== Aminopeptidase, putative (LDBPK_110630) in Leishmania donovani ==

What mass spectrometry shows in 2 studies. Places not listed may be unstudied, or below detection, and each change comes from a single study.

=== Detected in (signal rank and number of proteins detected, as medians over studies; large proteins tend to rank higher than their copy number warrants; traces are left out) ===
axenic amastigotes; rank 63 of 2500 (1 study)
cultured cells; rank 380 of 5800 (2 studies, 200 to 550)

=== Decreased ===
24 h spermidine starvation vs spermidine-supplemented 0 h — Leishmania donovani spermidine synthase deletion (del-spdsyn) promastigotes — 1.4× (n=3)